**purL (Phosphoribosylformylglycinamidine synthase) in Clostridioides difficile**

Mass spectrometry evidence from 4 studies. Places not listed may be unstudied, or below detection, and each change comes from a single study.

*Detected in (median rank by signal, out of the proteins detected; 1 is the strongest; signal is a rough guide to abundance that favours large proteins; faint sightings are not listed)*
spores — rank 24 of 1100 (1 study)
cultured cells (Clostridioides difficile with Agathobacter rectalis) — rank 130 of 1700 (1 study)
cultured cells — rank 690 of 1600 (3 studies, 110 to 880)

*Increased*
Clostridioides difficile 630 grown anaerobically in mGAM medium | co-culture with Agathobacter rectalis vs mono-culture | 8.3× (n=4)